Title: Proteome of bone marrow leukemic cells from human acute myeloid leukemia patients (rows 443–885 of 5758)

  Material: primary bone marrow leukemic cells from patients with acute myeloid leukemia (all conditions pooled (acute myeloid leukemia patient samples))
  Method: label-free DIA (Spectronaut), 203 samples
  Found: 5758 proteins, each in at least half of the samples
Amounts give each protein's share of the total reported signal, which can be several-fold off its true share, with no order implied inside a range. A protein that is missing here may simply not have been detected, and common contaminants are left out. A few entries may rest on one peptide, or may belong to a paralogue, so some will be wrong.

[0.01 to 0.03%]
gene,description
A1BG,Alpha-1B-glycoprotein
ACADM,"Medium-chain specific acyl-CoA dehydrogenase, mitochondrial"
ACIN1,Apoptotic chromatin condensation inducer in the nucleus
ACLY,ATP-citrate synthase
ACP1,Low molecular weight phosphotyrosine protein phosphatase
ACTL6A,Actin-like protein 6A
ACTN4,Alpha-actinin-4
ACTR2,Actin-related protein 2
ADPGK,ADP-dependent glucokinase
AHCY,Adenosylhomocysteinase
AHNAK,Neuroblast differentiation-associated protein AHNAK
AIFM1,"Apoptosis-inducing factor 1, mitochondrial"
AK3,"GTP:AMP phosphotransferase AK3, mitochondrial"
AKR1A1,Aldo-keto reductase family 1 member A1
ALDH6A1,"Methylmalonate-semialdehyde/malonate-semialdehyde dehydrogenase [acylating], mitochondrial"
ALDH9A1,4-trimethylaminobutyraldehyde dehydrogenase
ANP32E,Acidic leucine-rich nuclear phosphoprotein 32 family member E
ANXA3,Annexin A3
ANXA4,Annexin A4
ANXA7,Annexin A7
APEH,Acylamino-acid-releasing enzyme
APOC3,Apolipoprotein C-III
ARF4,ADP-ribosylation factor 4
ARHGDIA,Rho GDP-dissociation inhibitor 1
ARHGEF1,Rho guanine nucleotide exchange factor 1
ARHGEF2,Rho guanine nucleotide exchange factor 2
ARL6IP5,PRA1 family protein 3
ARL8A,ADP-ribosylation factor-like protein 8A
ARL8B,ADP-ribosylation factor-like protein 8B
ARMCX1,Armadillo repeat-containing X-linked protein 1
ARPC2,Actin-related protein 2/3 complex subunit 2
ARPC4,Actin-related protein 2/3 complex subunit 4
ATAD3A,ATPase family AAA domain-containing protein 3A
ATIC,Bifunctional purine biosynthesis protein ATIC
ATL3,Atlastin-3
ATP1A1,Sodium/potassium-transporting ATPase subunit alpha-1
ATP1B3,Sodium/potassium-transporting ATPase subunit beta-3
ATP2A1,Sarcoplasmic/endoplasmic reticulum calcium ATPase 1
ATP2A2,Sarcoplasmic/endoplasmic reticulum calcium ATPase 2
ATP2A3,Sarcoplasmic/endoplasmic reticulum calcium ATPase 3
ATP5F1E/ATP5F1EP2,"ATP synthase F(1) complex subunit epsilon, mitochondrial"
ATP5ME,"ATP synthase F(0) complex subunit e, mitochondrial"
ATP5MF,"ATP synthase F(0) complex subunit f, mitochondrial"
ATP5MK,"ATP synthase F(0) complex subunit k, mitochondrial"
ATP5PB,"ATP synthase peripheral stalk subunit b, mitochondrial"
ATP6V1A,V-type proton ATPase catalytic subunit A
ATP6V1B2,"V-type proton ATPase subunit B, brain isoform"
BCLAF1,Bcl-2-associated transcription factor 1
BIN2,Bridging integrator 2
BLVRB,Flavin reductase (NADPH)
BRI3BP,BRI3-binding protein
BSG,Basigin
BUB3,Mitotic checkpoint protein BUB3
CA1,Carbonic anhydrase 1
CA2,Carbonic anhydrase 2
CACYBP,Calcyclin-binding protein
CAPG,Macrophage-capping protein
CAPN1,Calpain-1 catalytic subunit
CAPNS1,Calpain small subunit 1
CAPZA1,F-actin-capping protein subunit alpha-1
CAPZB,F-actin-capping protein subunit beta
CBR1,Carbonyl reductase [NADPH] 1
CCAR2,Cell cycle and apoptosis regulator protein 2
CCT2,T-complex protein 1 subunit beta
CCT3,T-complex protein 1 subunit gamma
CCT4,T-complex protein 1 subunit delta
CCT5,T-complex protein 1 subunit epsilon
CCT6A,T-complex protein 1 subunit zeta
CCT8,T-complex protein 1 subunit theta
CD44,CD44 antigen
CD74,HLA class II histocompatibility antigen gamma chain
CD99,CD99 antigen
CDC37,Hsp90 co-chaperone Cdc37
CEPT1,Choline/ethanolaminephosphotransferase 1
CHKB,Choline/ethanolamine kinase
CHMP4B,Charged multivesicular body protein 4b
CIRBP,Cold-inducible RNA-binding protein
CISD2,CDGSH iron-sulfur domain-containing protein 2
CLC,Galectin-10
CNDP2,Cytosolic non-specific dipeptidase
CNN2,Calponin-2
CNPY3,Protein canopy homolog 3
CORO1B,Coronin-1B
CORO1C,Coronin-1C
COX7B,"Cytochrome c oxidase subunit 7B, mitochondrial"
CPNE3,Copine-3
CPNE8,Copine-8
CPT1A,"Carnitine O-palmitoyltransferase 1, liver isoform"
CREG1,Protein CREG1
CRIP1,Cysteine-rich protein 1
CSE1L,Exportin-2
CSRP1,Cysteine and glycine-rich protein 1
CTBP2,C-terminal-binding protein 2
CTSC,Dipeptidyl peptidase 1
CUTA,Protein CutA
CYBB,NADPH oxidase 2
CYC1,"Cytochrome c1, heme protein, mitochondrial"
DARS1,"Aspartate--tRNA ligase, cytoplasmic"
DDT,D-dopachrome decarboxylase
DDX1,ATP-dependent RNA helicase DDX1
DDX39B,Spliceosome RNA helicase DDX39B
DERL1,Derlin-1
DHRS7,Dehydrogenase/reductase SDR family member 7
DHX15,ATP-dependent RNA helicase DHX15
DKC1,H/ACA ribonucleoprotein complex subunit DKC1
DLAT,"Dihydrolipoyllysine-residue acetyltransferase component of pyruvate dehydrogenase complex, mitochondrial"
DLD,"Dihydrolipoyl dehydrogenase, mitochondrial"
DNAJA1,DnaJ homolog subfamily A member 1
DNM1L,Dynamin-1-like protein
DPP7,Dipeptidyl peptidase 2
DPYSL2,Dihydropyrimidinase-related protein 2
DSC2,Desmocollin-2
DUT,"Deoxyuridine 5'-triphosphate nucleotidohydrolase, mitochondrial"
ECI1,"Enoyl-CoA delta isomerase 1, mitochondrial"
EEF1B2,Elongation factor 1-beta
EEF1D,Elongation factor 1-delta
EFHD2,EF-hand domain-containing protein D2
EHD1,EH domain-containing protein 1
EIF3A,Eukaryotic translation initiation factor 3 subunit A
EIF3B,Eukaryotic translation initiation factor 3 subunit B
EIF3C,Eukaryotic translation initiation factor 3 subunit C
EIF3D,Eukaryotic translation initiation factor 3 subunit D
EIF3F,Eukaryotic translation initiation factor 3 subunit F
EIF4A1,Eukaryotic initiation factor 4A-I
EIF4B,Eukaryotic translation initiation factor 4B
EIF4H,Eukaryotic translation initiation factor 4H
EIF6,Eukaryotic translation initiation factor 6
ENSA,Alpha-endosulfine
EPX,Eosinophil peroxidase
ERAP1,Endoplasmic reticulum aminopeptidase 1
ERCC5,DNA excision repair protein ERCC-5
ERH,Enhancer of rudimentary homolog
ERLIN1,Erlin-1
ERLIN2,Erlin-2
ERO1A,ERO1-like protein alpha
ERP44,Endoplasmic reticulum resident protein 44
ESD,S-formylglutathione hydrolase
ESYT1,Extended synaptotagmin-1
ETHE1,"Persulfide dioxygenase ETHE1, mitochondrial"
EWSR1,RNA-binding protein EWS
EZR,Ezrin
F13A1,Coagulation factor XIII A chain
FAM162A,Protein FAM162A
FARSB,Phenylalanine--tRNA ligase beta subunit
FCN1,Ficolin-1
FGA,Fibrinogen alpha chain
FKBP2,Peptidyl-prolyl cis-trans isomerase FKBP2
FLOT1,Flotillin-1
FN1,Fibronectin
FTH1,Ferritin heavy chain
G3BP1,Ras GTPase-activating protein-binding protein 1
GET3,ATPase GET3
GGH,Gamma-glutamyl hydrolase
GLO1,Lactoylglutathione lyase
GLRX,Glutaredoxin-1
GMFG,Glia maturation factor gamma
GNAI2,Guanine nucleotide-binding protein G(i) subunit alpha-2
GNG10,Guanine nucleotide-binding protein G(I)/G(S)/G(O) subunit gamma-10
GNS,N-acetylglucosamine-6-sulfatase
GPD2,"Glycerol-3-phosphate dehydrogenase, mitochondrial"
GPX1,Glutathione peroxidase 1
GRB2,Growth factor receptor-bound protein 2
GRHPR,Glyoxylate reductase/hydroxypyruvate reductase
GRK2,Beta-adrenergic receptor kinase 1
GSPT1,Eukaryotic peptide chain release factor GTP-binding subunit ERF3A
GSR,"Glutathione reductase, mitochondrial"
HBD,Hemoglobin subunit delta
HCLS1,Hematopoietic lineage cell-specific protein
HDAC1,Histone deacetylase 1
HEXB,Beta-hexosaminidase subunit beta
HK1,Hexokinase-1
HLA-DRA,"HLA class II histocompatibility antigen, DR alpha chain"
HM13,Signal peptide peptidase
HMGN4,High mobility group nucleosome-binding domain-containing protein 4
HPRT1,Hypoxanthine-guanine phosphoribosyltransferase
HSD17B10,3-hydroxyacyl-CoA dehydrogenase type-2
HSD17B4,Peroxisomal multifunctional enzyme type 2
HSPA4,Heat shock 70 kDa protein 4
HSPB1,Heat shock protein beta-1
HYOU1,Hypoxia up-regulated protein 1
IARS2,"Isoleucine--tRNA ligase, mitochondrial"
ICAM3,Intercellular adhesion molecule 3
IDH1,Isocitrate dehydrogenase [NADP] cytoplasmic
IDH3A,"Isocitrate dehydrogenase [NAD] subunit alpha, mitochondrial"
IFI16,Gamma-interferon-inducible protein 16
IGHA1,Immunoglobulin heavy constant alpha 1
IGHG1,Immunoglobulin heavy constant gamma 1
IGKC,Immunoglobulin kappa constant
IGLC2,
IKZF2,Zinc finger protein Helios
ILF2,Interleukin enhancer-binding factor 2
IMMT,MICOS complex subunit MIC60
IMPDH2,Inosine-5'-monophosphate dehydrogenase 2
ITGA2B,Integrin alpha-IIb
ITGAM,Integrin alpha-M
ITGB3,Integrin beta-3
ITIH2,Inter-alpha-trypsin inhibitor heavy chain H2
KHDRBS1,"KH domain-containing, RNA-binding, signal transduction-associated protein 1"
KPNB1,Importin subunit beta-1
LAMTOR5,Ragulator complex protein LAMTOR5
LAP3,Cytosol aminopeptidase
LMAN1,Protein ERGIC-53
LMNA,Prelamin-A/C
LONP1,"Lon protease homolog, mitochondrial"
LRPPRC,"Leucine-rich PPR motif-containing protein, mitochondrial"
LRRC59,Leucine-rich repeat-containing protein 59
LSM8,U6 snRNA-associated Sm-like protein LSm8
LSP1,Lymphocyte-specific protein 1
LUC7L2,Putative RNA-binding protein Luc7-like 2
LYPLA1,Acyl-protein thioesterase 1
MACROH2A2,Core histone macro-H2A.2
MAGOH/MAGOHB,Protein mago nashi homolog
MAN2B1,Lysosomal alpha-mannosidase
MANF,Mesencephalic astrocyte-derived neurotrophic factor
MAPK1,Mitogen-activated protein kinase 1
MAPRE1,Microtubule-associated protein RP/EB family member 1
MAT2A,S-adenosylmethionine synthase isoform type-2
MAT2B,Methionine adenosyltransferase 2 subunit beta
MCM2,DNA replication licensing factor MCM2
MCM3,DNA replication licensing factor MCM3
ME2,"NAD-dependent malic enzyme, mitochondrial"
MESD,LRP chaperone MESD
MGST3,"Glutathione S-transferase 3, mitochondrial"
MLEC,Malectin
MOGS,Mannosyl-oligosaccharide glucosidase
MT-ATP8,ATP synthase F(0) complex subunit 8
MTA2,Metastasis-associated protein MTA2
MTCH2,Mitochondrial carrier homolog 2
MTHFD1,"C-1-tetrahydrofolate synthase, cytoplasmic"
MTPN,Myotrophin
MYO1G,Unconventional myosin-Ig
NACA,"Nascent polypeptide-associated complex subunit alpha, muscle-specific form"
NAGK,N-acetyl-D-glucosamine kinase
NAP1L4,Nucleosome assembly protein 1-like 4
NAPA,Alpha-soluble NSF attachment protein
NCOA5,Nuclear receptor coactivator 5
NDUFA10,"NADH dehydrogenase [ubiquinone] 1 alpha subcomplex subunit 10, mitochondrial"
NDUFA9,"NADH dehydrogenase [ubiquinone] 1 alpha subcomplex subunit 9, mitochondrial"
NDUFB1,NADH dehydrogenase [ubiquinone] 1 beta subcomplex subunit 1
NDUFB10,NADH dehydrogenase [ubiquinone] 1 beta subcomplex subunit 10
NDUFS1,"NADH-ubiquinone oxidoreductase 75 kDa subunit, mitochondrial"
NDUFS2,"NADH dehydrogenase [ubiquinone] iron-sulfur protein 2, mitochondrial"
NDUFS3,"NADH dehydrogenase [ubiquinone] iron-sulfur protein 3, mitochondrial"
NDUFV1,"NADH dehydrogenase [ubiquinone] flavoprotein 1, mitochondrial"
NHERF1,Na(+)/H(+) exchange regulatory cofactor NHE-RF1
NME1,Nucleoside diphosphate kinase A
NNT,"NAD(P) transhydrogenase, mitochondrial"
NOLC1,Nucleolar and coiled-body phosphoprotein 1
NOP56,Nucleolar protein 56
NUCB2,Nucleobindin-2
NUDT21,Cleavage and polyadenylation specificity factor subunit 5
NUMA1,Nuclear mitotic apparatus protein 1
NUP210,Nuclear pore membrane glycoprotein 210
NUTF2,Nuclear transport factor 2
OBSCN,Obscurin
OLA1,Obg-like ATPase 1
OTUB1,Ubiquitin thioesterase OTUB1
OXSR1,Serine/threonine-protein kinase OSR1
PABPN1,Polyadenylate-binding protein 2
PAFAH1B2,Platelet-activating factor acetylhydrolase IB subunit alpha2
PAICS,Bifunctional phosphoribosylaminoimidazole carboxylase/phosphoribosylaminoimidazole succinocarboxamide synthetase
PAXX,Protein PAXX
PCMT1,Protein-L-isoaspartate(D-aspartate) O-methyltransferase
PCNA,Proliferating cell nuclear antigen
PCNP,PEST proteolytic signal-containing nuclear protein
PDAP1,28 kDa heat- and acid-stable phosphoprotein
PDCD4,Programmed cell death protein 4
PDCD6IP,Programmed cell death 6-interacting protein
PDHB,"Pyruvate dehydrogenase E1 component subunit beta, mitochondrial"
PDLIM1,PDZ and LIM domain protein 1
PEDS1-UBE2V1,HCG2044781
PFKL,"ATP-dependent 6-phosphofructokinase, liver type"
PFN3,Profilin-3
PGLS,6-phosphogluconolactonase
PGM2,Phosphopentomutase
PLEK,Pleckstrin
PLP2,Proteolipid protein 2
PML,Protein PML
PNP,Purine nucleoside phosphorylase
PPA1,Inorganic pyrophosphatase
PPBP,Platelet basic protein
PPIF,"Peptidyl-prolyl cis-trans isomerase F, mitochondrial"
PPP2CA,Serine/threonine-protein phosphatase 2A catalytic subunit alpha isoform
PRDX4,Peroxiredoxin-4
PRPF19,Pre-mRNA-processing factor 19
PRPF40A,Pre-mRNA-processing factor 40 homolog A
PSIP1,PC4 and SFRS1-interacting protein
PSMA4,Proteasome subunit alpha type-4
PSMA6,Proteasome subunit alpha type-6
PSMB10,Proteasome subunit beta type-10
PSMB8,Proteasome subunit beta type-8
PSMB9,Proteasome subunit beta type-9
PSMC1,26S proteasome regulatory subunit 4
PSMC2,26S proteasome regulatory subunit 7
PSMC4,26S proteasome regulatory subunit 6B
PSMD2,26S proteasome non-ATPase regulatory subunit 2
PSME2,Proteasome activator complex subunit 2
PSMF1,Proteasome inhibitor PI31 subunit
PSPC1,Paraspeckle component 1
PTGES3,Prostaglandin E synthase 3
PTPRC,Receptor-type tyrosine-protein phosphatase C
PUF60,Poly(U)-binding-splicing factor PUF60
RAB10,Ras-related protein Rab-10
RAB14,Ras-related protein Rab-14
RAB1B,Ras-related protein Rab-1B
RAB27A,Ras-related protein Rab-27A
RAB27B,Ras-related protein Rab-27B
RAB40C,Ras-related protein Rab-40C
RAD23B,UV excision repair protein RAD23 homolog B
RANBP1,Ran-specific GTPase-activating protein
RBBP7,Histone-binding protein RBBP7
RBM25,RNA-binding protein 25
RBM39,RNA-binding protein 39
RCC1,Regulator of chromosome condensation
RCN1,Reticulocalbin-1
RETN,Resistin
RHOG,Rho-related GTP-binding protein RhoG
RNPEP,Aminopeptidase B
RP2,Protein XRP2
RPA3,Replication protein A 14 kDa subunit
RPL13A,Large ribosomal subunit protein uL13
RPL18A,Large ribosomal subunit protein eL20
RPL19,Large ribosomal subunit protein eL19
RPL21,Large ribosomal subunit protein eL21
RPL27,Large ribosomal subunit protein eL27
RPL28,Large ribosomal subunit protein eL28
RPL29,Large ribosomal subunit protein eL29
RPL32,Large ribosomal subunit protein eL32
RPL34,Large ribosomal subunit protein eL34
RPL7,Large ribosomal subunit protein uL30
RPL9,Large ribosomal subunit protein uL6
RPS21,Small ribosomal subunit protein eS21
RPS27L,Ribosomal protein eS27-like
RPS5,Small ribosomal subunit protein uS7
RPS7,Small ribosomal subunit protein eS7
RUVBL1,RuvB-like 1
RUVBL2,RuvB-like 2
S100A12,Protein S100-A12
SAR1A,Small COPII coat GTPase SAR1A
SARNP,SAP domain-containing ribonucleoprotein
SCP2,Sterol carrier protein 2
SDHB,"Succinate dehydrogenase [ubiquinone] iron-sulfur subunit, mitochondrial"
SEC11A,Signal peptidase complex catalytic subunit SEC11A
SEC22B,Vesicle-trafficking protein SEC22b
SEC61A1,Protein transport protein Sec61 subunit alpha isoform 1
SEC61B,Protein transport protein Sec61 subunit beta
SEPTIN11,Septin-11
SEPTIN6,Septin-6
SEPTIN7,Septin-7
SERPINA1,Alpha-1-antitrypsin
SERPINB8,Serpin B8
SERPINC1,Antithrombin-III
SF3A1,Splicing factor 3A subunit 1
SF3A3,Splicing factor 3A subunit 3
SF3B1,Splicing factor 3B subunit 1
SF3B2,Splicing factor 3B subunit 2
SF3B6,Splicing factor 3B subunit 6
SFXN1,Sideroflexin-1
SLC25A20,Mitochondrial carnitine/acylcarnitine carrier protein
SLC25A24,Mitochondrial adenyl nucleotide antiporter SLC25A24
SLC2A1,"Solute carrier family 2, facilitated glucose transporter member 1"
SLC2A3,"Solute carrier family 2, facilitated glucose transporter member 3"
SMAP,Small acidic protein
SMARCC1,SWI/SNF complex subunit SMARCC1
SND1,Staphylococcal nuclease domain-containing protein 1
SNRNP200,U5 small nuclear ribonucleoprotein 200 kDa helicase
SNRNP70,U1 small nuclear ribonucleoprotein 70 kDa
SNRPA,U1 small nuclear ribonucleoprotein A
SNRPA1,U2 small nuclear ribonucleoprotein A'
SNRPC,U1 small nuclear ribonucleoprotein C
SNRPD3,Small nuclear ribonucleoprotein Sm D3
SNRPE,Small nuclear ribonucleoprotein E
SNRPF,Small nuclear ribonucleoprotein F
SPCS2,Signal peptidase complex subunit 2
SPCS3,Signal peptidase complex subunit 3
SQOR,"Sulfide:quinone oxidoreductase, mitochondrial"
SRGN,Serglycin
SRI,Sorcin
SRP14,Signal recognition particle 14 kDa protein
SRRT,Serrate RNA effector molecule homolog
SRSF10,Serine/arginine-rich splicing factor 10
SRSF11,Serine/arginine-rich splicing factor 11
SSB,Lupus La protein
SSBP1,"Single-stranded DNA-binding protein, mitochondrial"
SSR4,Translocon-associated protein subunit delta
SSRP1,FACT complex subunit SSRP1
ST13,Hsc70-interacting protein
STOM,Stomatin
STRBP,Spermatid perinuclear RNA-binding protein
STT3A,Dolichyl-diphosphooligosaccharide--protein glycosyltransferase subunit STT3A
STT3B,Dolichyl-diphosphooligosaccharide--protein glycosyltransferase subunit STT3B
STX7,Syntaxin-7
SUCLG1,"Succinate--CoA ligase [ADP/GDP-forming] subunit alpha, mitochondrial"
SUMO1,Small ubiquitin-related modifier 1
SUMO2,Small ubiquitin-related modifier 2
SUN2,SUN domain-containing protein 2
SYNGR2,Synaptogyrin-2
TADA2A,Transcriptional adapter 2-alpha
TCP1,T-complex protein 1 subunit alpha
TF,Serotransferrin
TFAM,"Transcription factor A, mitochondrial"
THBS1,Thrombospondin-1
THRAP3,Thyroid hormone receptor-associated protein 3
TIMM9,Mitochondrial import inner membrane translocase subunit Tim9
TMED10,Transmembrane emp24 domain-containing protein 10
TMED5,Transmembrane emp24 domain-containing protein 5
TMED9,Transmembrane emp24 domain-containing protein 9
TMEM109,Voltage-gated monoatomic cation channel TMEM109
TMEM205,Transmembrane protein 205
TMEM43,Transmembrane protein 43
TOP1,DNA topoisomerase 1
TOP2B,DNA topoisomerase 2-beta
TPT1,Translationally-controlled tumor protein
TRIR,Telomerase RNA component interacting RNase
TRMT2A,tRNA (uracil-5-)-methyltransferase homolog A
TSN,Translin
TSTD1,Thiosulfate:glutathione sulfurtransferase
TXNDC12,Thioredoxin domain-containing protein 12
TXNL1,Thioredoxin-like protein 1
TYMP,Thymidine phosphorylase
U2AF1,Splicing factor U2AF 35 kDa subunit
U2SURP,U2 snRNP-associated SURP motif-containing protein
UBE2K,Ubiquitin-conjugating enzyme E2 K
UBE2L3,Ubiquitin-conjugating enzyme E2 L3
UBE2M,NEDD8-conjugating enzyme Ubc12
UBE2N,Ubiquitin-conjugating enzyme E2 N
UBTF,Nucleolar transcription factor 1
UGGT1,UDP-glucose:glycoprotein glucosyltransferase 1
UGP2,UTP--glucose-1-phosphate uridylyltransferase
UQCRB,Cytochrome b-c1 complex subunit 7
UQCRQ,Cytochrome b-c1 complex subunit 8
VAPA,Vesicle-associated membrane protein-associated protein A
VASP,Vasodilator-stimulated phosphoprotein
VAT1,Synaptic vesicle membrane protein VAT-1 homolog
VCL,Vinculin
VPS4A,Vacuolar protein sorting-associated protein 4A
WARS1,"Tryptophan--tRNA ligase, cytoplasmic"
WDR11,WD repeat-containing protein 11
WIPF1,WAS/WASL-interacting protein family member 1
YBX1,Y-box-binding protein 1
YBX3,Y-box-binding protein 3
YWHAG,14-3-3 protein gamma
YY1,Transcriptional repressor protein YY1